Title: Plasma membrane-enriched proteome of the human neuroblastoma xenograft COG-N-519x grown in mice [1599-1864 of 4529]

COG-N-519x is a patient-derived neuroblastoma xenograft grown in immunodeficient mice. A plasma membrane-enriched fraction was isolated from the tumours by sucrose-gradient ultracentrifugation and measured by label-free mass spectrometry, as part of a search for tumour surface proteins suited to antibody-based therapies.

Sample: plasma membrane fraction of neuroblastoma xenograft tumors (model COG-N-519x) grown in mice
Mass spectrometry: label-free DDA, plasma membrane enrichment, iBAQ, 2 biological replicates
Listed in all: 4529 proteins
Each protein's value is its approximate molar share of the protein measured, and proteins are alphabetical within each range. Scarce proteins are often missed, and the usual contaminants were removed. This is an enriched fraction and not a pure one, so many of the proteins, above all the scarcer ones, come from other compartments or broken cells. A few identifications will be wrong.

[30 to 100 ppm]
Symbol,Protein name,Usual location
AAR2,Protein AAR2 homolog,
AARS1,"Alanine--tRNA ligase, cytoplasmic",cytoplasm and nucleus
ABCB6,ATP-binding cassette sub-family B member 6,cell membrane and mitochondrion
ABCF1,ATP-binding cassette sub-family F member 1,cytoplasm and nucleus
ABHD10,"Palmitoyl-protein thioesterase ABHD10, mitochondrial",mitochondrion
ACOX1,Peroxisomal acyl-coenzyme A oxidase 1,peroxisome
ADORA2A,Adenosine receptor A2a,cell membrane
ADSS2,Adenylosuccinate synthetase isozyme 2,cytoplasm and mitochondrion
AGO2,Protein argonaute-2,cytoplasm and p-body
ALDH2,"Aldehyde dehydrogenase, mitochondrial",mitochondrion
AP1S1,AP-1 complex subunit sigma-1A,Golgi and cytoplasmic vesicle membrane
APBB1,Amyloid beta precursor protein binding family B member 1,cell membrane and cytoplasm
APRT,Adenine phosphoribosyltransferase,cytoplasm
ARCN1,Coatomer subunit delta,cytoplasm and Golgi
ARL1,ADP-ribosylation factor-like protein 1,Golgi and membrane
ARL2,ADP-ribosylation factor-like protein 2,mitochondrion and cytoplasm
ARMC6,Armadillo repeat-containing protein 6,
ARPC1A,Actin-related protein 2/3 complex subunit 1A,cytoplasm and cytoskeleton
ARSF,Arylsulfatase F,secreted
ASRGL1,Isoaspartyl peptidase/L-asparaginase,cytoplasm
ATL2,Atlastin-2,endoplasmic reticulum
ATP13A3,Polyamine-transporting ATPase 13A3,recycling endosome membrane and early endosome membrane
ATP5IF1,"ATPase inhibitor, mitochondrial",mitochondrion
ATP6V1G2,V-type proton ATPase subunit G 2,melanosome and cytoplasmic vesicle
B3GAT3,Galactosylgalactosylxylosylprotein 3-beta-glucuronosyltransferase 3,Golgi
B4GAT1,"Beta-1,4-glucuronyltransferase 1",Golgi
BCL2,Apoptosis regulator Bcl-2,mitochondrion and nucleus
BCS1L,Mitochondrial chaperone BCS1,mitochondrion
BLOC1S1,Biogenesis of lysosome-related organelles complex 1 subunit 1,mitochondrion and cytoplasm
BRK1,Protein BRICK1,cytoplasm and cytoskeleton
BZW2,eIF5-mimic protein 1,cytoplasm
CADM3,Cell adhesion molecule 3,cell membrane and cell junction
CAMK2G,Calcium/calmodulin-dependent protein kinase type II subunit gamma,sarcoplasmic reticulum membrane
CAMKV,CaM kinase-like vesicle-associated protein,cell membrane and cytoplasmic vesicle membrane
CAPN5,Calpain-5,
CARM1,Histone-arginine methyltransferase CARM1,nucleus and cytoplasm
CCDC85C,Coiled-coil domain-containing protein 85C,cell junction and tight junction
CCT6B,T-complex protein 1 subunit zeta-2,cytoplasm
CDKAL1,Threonylcarbamoyladenosine tRNA methylthiotransferase,endoplasmic reticulum
CENPM,Centromere protein M,nucleus and cytoplasm
CGREF1,Cell growth regulator with EF hand domain protein 1,secreted
CLCC1,Chloride channel CLIC-like protein 1,endoplasmic reticulum
CLDND1,Claudin domain-containing protein 1,cell junction and tight junction
CLMP,CXADR-like membrane protein,cell junction and tight junction
CNDP2,Cytosolic non-specific dipeptidase,cytoplasm
CNN3,Calponin-3,
CNPY4,Protein canopy homolog 4,secreted
COA1,Cytochrome c oxidase assembly factor 1 homolog,mitochondrion
COMMD9,COMM domain-containing protein 9,nucleus and cytoplasmic vesicle
CPE,Carboxypeptidase E,cytoplasmic vesicle and secretory vesicle
CPNE3,Copine-3,nucleus and cytoplasm
CPOX,"Oxygen-dependent coproporphyrinogen-III oxidase, mitochondrial",mitochondrion
CRKL,Crk-like protein,
CTSD,Cathepsin D,lysosome and melanosome
CYB5R1,NADH-cytochrome b5 reductase 1,membrane
DDAH2,Putative hydrolase DDAH2,cytoplasm and mitochondrion
DDT/DDTL,D-dopachrome decarboxylase,cytoplasm
DIPK1A,Divergent protein kinase domain 1A,endoplasmic reticulum
DNAJC10,DnaJ homolog subfamily C member 10,endoplasmic reticulum
DPYSL4,Dihydropyrimidinase-related protein 4,cytoplasm
DYSF,Dysferlin,cell membrane and sarcolemma
EBAG9,Receptor-binding cancer antigen expressed on SiSo cells,Golgi
EDC4,Enhancer of mRNA-decapping protein 4,cytoplasm and p-body
EEF1E1,Eukaryotic translation elongation factor 1 epsilon-1,cytoplasm and cytosol
EFNB1,Ephrin-B1,cell membrane and membrane raft
EIF3H,Eukaryotic translation initiation factor 3 subunit H,cytoplasm
EIF5,Eukaryotic translation initiation factor 5,cytoplasm
ELAVL1,ELAV-like protein 1,cytoplasm and nucleus
ELAVL4,ELAV-like protein 4,cytoplasm and perikaryon
ETNK1,Ethanolamine kinase 1,cytoplasm
FAM163B,Protein FAM163B,membrane
FAM8A1,Protein FAM8A1,membrane
FARSB,Phenylalanine--tRNA ligase beta subunit,cytoplasm
FBL,rRNA 2'-O-methyltransferase fibrillarin,nucleus and nucleolus
FBXL20,F-box/LRR-repeat protein 20,cytoplasm
FBXO7,F-box only protein 7,cytoplasm and nucleus
FDFT1,Squalene synthase,endoplasmic reticulum
FUBP3,Far upstream element-binding protein 3,nucleus
FUS,RNA-binding protein FUS,nucleus
FXR1,RNA-binding protein FXR1,cytoplasm and cytoplasmic ribonucleoprotein granule
G3BP1,Ras GTPase-activating protein-binding protein 1,cytoplasm and cytosol
GARS1,Glycine--tRNA ligase,cytoplasm and cell projection
GHDC,GH3 domain-containing protein,endoplasmic reticulum and nucleus
GK/GK3,Glycerol kinase,mitochondrion and nucleus
GLA,Alpha-galactosidase A,lysosome
GMEB2,Glucocorticoid modulatory element-binding protein 2,nucleus and cytoplasm
GNG11,Guanine nucleotide-binding protein G(I)/G(S)/G(O) subunit gamma-11,cell membrane
GNPAT,Dihydroxyacetone phosphate acyltransferase,peroxisome
GNPNAT1,Glucosamine 6-phosphate N-acetyltransferase,Golgi and endosome membrane
GOLGB1,Golgin subfamily B member 1,Golgi
GOLM2,Protein GOLM2,membrane
GPM6A,Neuronal membrane glycoprotein M6-a,cell membrane and cell projection
GPR89B/GPR89A,Golgi pH regulator B,Golgi
GPRC5B,G-protein coupled receptor family C group 5 member B,cell membrane and cytoplasmic vesicle membrane
GPRIN1,G protein-regulated inducer of neurite outgrowth 1,cell membrane and cell projection
GPS1,COP9 signalosome complex subunit 1,cytoplasm and nucleus
GPSM1,G-protein-signaling modulator 1,cytoplasm and cytosol
GPX7,Glutathione peroxidase 7,secreted
GRB2,Growth factor receptor-bound protein 2,nucleus and cytoplasm
GSTM3,Glutathione S-transferase Mu 3,cytoplasm
GTPBP1,GTP-binding protein 1,cytoplasm
HAT1,Histone acetyltransferase type B catalytic subunit,nucleus and mitochondrion
HAX1,HCLS1-associated protein X-1,mitochondrion and endoplasmic reticulum
HINT3,Adenosine 5'-monophosphoramidase HINT3,cytoplasm and nucleus
HLA-A,"HLA class I histocompatibility antigen, A alpha chain",cell membrane and endoplasmic reticulum
HSD17B7,3-keto-steroid reductase/17-beta-hydroxysteroid dehydrogenase 7,endoplasmic reticulum
HUWE1,E3 ubiquitin-protein ligase HUWE1,cytoplasm and nucleus
IMPDH2,Inosine-5'-monophosphate dehydrogenase 2,cytoplasm and nucleus
INA,Alpha-internexin,
ITFG1,T-cell immunomodulatory protein,secreted and membrane
JAM2,Junctional adhesion molecule B,cell membrane and cell junction
KHSRP,Far upstream element-binding protein 2,nucleus and cytoplasm
KIAA1549,UPF0606 protein KIAA1549,membrane and cell projection
KIAA2013,Uncharacterized protein KIAA2013,membrane
LARS1,"Leucine--tRNA ligase, cytoplasmic",cytoplasm
LCLAT1,Lysocardiolipin acyltransferase 1,endoplasmic reticulum
LGALS3,Galectin-3,cytoplasm and nucleus
LPGAT1,Acyl-CoA:lysophosphatidylglycerol acyltransferase 1,endoplasmic reticulum
LRRC4B,Leucine-rich repeat-containing protein 4B,membrane and presynaptic cell membrane
LRRC57,Leucine-rich repeat-containing protein 57,membrane
LUC7L2,Putative RNA-binding protein Luc7-like 2,nucleus and nucleoplasm
LUC7L3,Luc7-like protein 3,nucleus
LYPLA2,Acyl-protein thioesterase 2,cytoplasm
MAP4K4,Mitogen-activated protein kinase kinase kinase kinase 4,cytoplasm
MFN1,Mitofusin-1,mitochondrion and cytoplasm
MIA3,Transport and Golgi organization protein 1 homolog,endoplasmic reticulum
MOB1A/MOB1B,MOB kinase activator 1A,
MPP2,MAGUK p55 subfamily member 2,cytoplasm and cytoskeleton
MRPL11,Large ribosomal subunit protein uL11m,mitochondrion
MRPL23,Large ribosomal subunit protein uL23m,mitochondrion
MRPL37,Large ribosomal subunit protein mL37,mitochondrion
MRPL4,Large ribosomal subunit protein uL4m,mitochondrion
MRPL44,Large ribosomal subunit protein mL44,mitochondrion
MRPL45,Large ribosomal subunit protein mL45,mitochondrion
MRPL50,Large ribosomal subunit protein mL50,mitochondrion
MRPL54,Large ribosomal subunit protein mL54,mitochondrion
MRPS18B,Small ribosomal subunit protein mS40,mitochondrion
MSI2,RNA-binding protein Musashi homolog 2,cytoplasm
MT-ND4,NADH-ubiquinone oxidoreductase chain 4,mitochondrion
MTCL3,Microtubule cross-linking factor 3,membrane
MTX1,Metaxin-1,membrane and mitochondrion
MYCBP,c-Myc-binding protein,cytoplasm and nucleus
NAE1,NEDD8-activating enzyme E1 regulatory subunit,cell membrane
NCS1,Neuronal calcium sensor 1,Golgi and postsynaptic density
NDC1,Nucleoporin NDC1,nucleus and nuclear pore complex
NDUFAF2,NADH dehydrogenase [ubiquinone] 1 alpha subcomplex assembly factor 2,mitochondrion
NDUFB7,NADH dehydrogenase [ubiquinone] 1 beta subcomplex subunit 7,mitochondrion
NECAP2,Adaptin ear-binding coat-associated protein 2,cytoplasmic vesicle and clathrin-coated vesicle membrane
NELFCD,Negative elongation factor C/D,nucleus
NHERF2,Na(+)/H(+) exchange regulatory cofactor NHE-RF2,endomembrane system and nucleus
NPTX2,Neuronal pentraxin-2,secreted
NT5C3A,Cytosolic 5'-nucleotidase 3A,cytoplasm and endoplasmic reticulum
NUP133,Nuclear pore complex protein Nup133,nucleus and nuclear pore complex
NUP205,Nuclear pore complex protein Nup205,nucleus and nuclear pore complex
NUP88,Nuclear pore complex protein Nup88,nucleus and nuclear pore complex
OGDH,2-oxoglutarate dehydrogenase complex component E1,mitochondrion and nucleus
ORMDL3,ORM1-like protein 3,endoplasmic reticulum
OS9,Protein OS-9,endoplasmic reticulum
OSBP,Oxysterol-binding protein 1,cytoplasm and cytosol
PARVA,Alpha-parvin,cell junction and focal adhesion
PCBD1,Pterin-4-alpha-carbinolamine dehydratase,cytoplasm and nucleus
PCMT1,Protein-L-isoaspartate(D-aspartate) O-methyltransferase,cytoplasm and cytosol
PCYOX1L,Prenylcysteine oxidase 1-like,secreted
PDCD4,Programmed cell death protein 4,nucleus and cytoplasm
PDE2A,"cGMP-dependent 3',5'-cyclic phosphodiesterase",cell membrane and mitochondrion
PDE6D,"Retinal rod rhodopsin-sensitive cGMP 3',5'-cyclic phosphodiesterase subunit delta",cytoplasm and cytosol
PDHB,"Pyruvate dehydrogenase E1 component subunit beta, mitochondrial",mitochondrion
PFKL,"ATP-dependent 6-phosphofructokinase, liver type",cytoplasm
PIGS,GPI-anchor transamidase component PIGS,endoplasmic reticulum
PLOD1,"Procollagen-lysine,2-oxoglutarate 5-dioxygenase 1",rough endoplasmic reticulum membrane
PODXL,Podocalyxin,apical cell membrane and cell projection
POFUT1,GDP-fucose protein O-fucosyltransferase 1,endoplasmic reticulum
POGLUT2,Protein O-glucosyltransferase 2,endoplasmic reticulum
PPAT,Amidophosphoribosyltransferase,
PPM1L,Protein phosphatase 1L,membrane
PRKACA,cAMP-dependent protein kinase catalytic subunit alpha,cytoplasm and cell membrane
PRKAR2A,cAMP-dependent protein kinase type II-alpha regulatory subunit,cytoplasm and cell membrane
PRKDC,DNA-dependent protein kinase catalytic subunit,nucleus and nucleolus
PSIP1,PC4 and SFRS1-interacting protein,nucleus
PSMD3,26S proteasome non-ATPase regulatory subunit 3,
PSMD8,26S proteasome non-ATPase regulatory subunit 8,
PSME2,Proteasome activator complex subunit 2,
PTDSS1,Phosphatidylserine synthase 1,endoplasmic reticulum
PTPRS,Receptor-type tyrosine-protein phosphatase S,cell membrane and cell projection
PVR,Poliovirus receptor,cell membrane and secreted
RAB3GAP2,Rab3 GTPase-activating protein non-catalytic subunit,cytoplasm and endoplasmic reticulum
RABL3,Rab-like protein 3,
RAP1GDS1,Rap1 GTPase-GDP dissociation stimulator 1,cytoplasm and cytosol
RBM4,RNA-binding protein 4,nucleus and nucleolus
RMDN3,Regulator of microtubule dynamics protein 3,mitochondrion and cytoplasm
RNF7,RING-box protein 2,cytoplasm and nucleus
RNH1,Ribonuclease inhibitor,cytoplasm and nucleus
RNPS1,RNA-binding protein with serine-rich domain 1,nucleus and cytoplasm
RPS15,Small ribosomal subunit protein uS19,cytoplasm
RRAS2,Ras-related protein R-Ras2,cell membrane and Golgi
RRP1B,Ribosomal RNA processing protein 1 homolog B,nucleus and nucleolus
RTRAF,"RNA transcription, translation and transport factor protein",nucleus and cytoplasm
SAE1,SUMO-activating enzyme subunit 1,nucleus
SAFB,Scaffold attachment factor B1,nucleus
SEC23B,Protein transport protein Sec23B,cytoplasmic vesicle and copii-coated vesicle membrane
SEH1L,Nucleoporin SEH1,chromosome and centromere
SERPINE2,Glia-derived nexin,secreted and extracellular space
SF3A3,Splicing factor 3A subunit 3,nucleus
SFT2D2,Vesicle transport protein SFT2B,membrane
SH3BGRL3,SH3 domain-binding glutamic acid-rich-like protein 3,cytoplasm and cytosol
SH3GL1,Endophilin-A2,cytoplasm and early endosome membrane
SHC1,SHC-transforming protein 1,cytoplasm and cell junction
SLC25A20,Mitochondrial carnitine/acylcarnitine carrier protein,mitochondrion
SLC33A1,Acetyl-coenzyme A transporter 1,endoplasmic reticulum
SLC35A2,UDP-galactose translocator,endoplasmic reticulum and Golgi
SLC38A9,Neutral amino acid transporter 9,lysosome and late endosome membrane
SLC43A3,Equilibrative nucleobase transporter 1,basolateral cell membrane
SLC6A15,Sodium-dependent neutral amino acid transporter B(0)AT2,membrane
SLC9A6,Sodium/hydrogen exchanger 6,endosome membrane and recycling endosome membrane
SMARCA5,SWI/SNF-related matrix-associated actin-dependent regulator of chromatin subfamily A member 5,nucleus and chromosome
SMC2,Structural maintenance of chromosomes protein 2,nucleus and cytoplasm
SMC3,Structural maintenance of chromosomes protein 3,nucleus and chromosome
SMIM7,Small integral membrane protein 7,membrane
SMU1,WD40 repeat-containing protein SMU1,cytoplasm and nucleus
SNAP29,Synaptosomal-associated protein 29,cytoplasm and Golgi
SNCA,Alpha-synuclein,cytoplasm and membrane
SNRPF,Small nuclear ribonucleoprotein F,cytoplasm and cytosol
SNX4,Sorting nexin-4,early endosome membrane
SORT1,Sortilin,Golgi and endosome membrane
SPATS2,Spermatogenesis-associated serine-rich protein 2,cytoplasm
SPRY4,Protein sprouty homolog 4,cytoplasm and cell projection
SRI,Sorcin,cytoplasm and sarcoplasmic reticulum membrane
SRP19,Signal recognition particle 19 kDa protein,cytoplasm and nucleus
SRSF6,Serine/arginine-rich splicing factor 6,nucleus
STX6,Syntaxin-6,Golgi and recycling endosome membrane
STXBP3,Syntaxin-binding protein 3,cytoplasm and cytosol
SYT1,Synaptotagmin-1,cytoplasmic vesicle and secretory vesicle membrane
TAMM41,"Phosphatidate cytidylyltransferase, mitochondrial",mitochondrion
TBRG4,FAST kinase domain-containing protein 4,mitochondrion
TELO2,Telomere length regulation protein TEL2 homolog,cytoplasm and membrane
TGFBR1,TGF-beta receptor type-1,cell membrane and cell junction
TIPRL,TIP41-like protein,cytoplasm
TM9SF1,Transmembrane 9 superfamily member 1,lysosome and cytoplasmic vesicle
TMEFF1,Tomoregulin-1,cell membrane
TMEM128,Transmembrane protein 128,membrane
TMEM167A,Protein kish-A,Golgi
TMEM50B,Transmembrane protein 50B,endoplasmic reticulum and Golgi
TMUB2,Transmembrane and ubiquitin-like domain-containing protein 2,membrane
TOM1L2,TOM1-like protein 2,
TOR1A,Torsin-1A,endoplasmic reticulum and nucleus
TOR1AIP2,Torsin-1A-interacting protein 2,endoplasmic reticulum and nucleus
TPP2,Tripeptidyl-peptidase 2,cytoplasm and nucleus
TPPP3,Tubulin polymerization-promoting protein family member 3,cytoplasm and cytoskeleton
TRMT112,Multifunctional methyltransferase subunit TRM112-like protein,nucleus and nucleoplasm
TSPAN7,Tetraspanin-7,membrane
TWF2,Twinfilin-2,cytoplasm and cytoskeleton
UBE2C,Ubiquitin-conjugating enzyme E2 C,
UCHL5,Ubiquitin carboxyl-terminal hydrolase isozyme L5,cytoplasm and nucleus
UCK2,Uridine-cytidine kinase 2,
UGDH,UDP-glucose 6-dehydrogenase,
UPF1,Regulator of nonsense transcripts 1,cytoplasm and p-body
USO1,General vesicular transport factor p115,cytoplasm and cytosol
USP14,Ubiquitin carboxyl-terminal hydrolase 14,cytoplasm and cell membrane
USP7,Ubiquitin carboxyl-terminal hydrolase 7,nucleus and cytoplasm
VEZT,Vezatin,cell membrane and cell projection
VLDLR,Very low-density lipoprotein receptor,cell membrane and membrane
VPS37C,Vacuolar protein sorting-associated protein 37C,late endosome membrane
VTI1A,Vesicle transport through interaction with t-SNAREs homolog 1A,cytoplasmic vesicle and Golgi
XPOT,Exportin-T,nucleus and cytoplasm
YIF1B,Protein YIF1B,endoplasmic reticulum and Golgi
ZDHHC13,Palmitoyltransferase ZDHHC13,Golgi and cytoplasmic vesicle membrane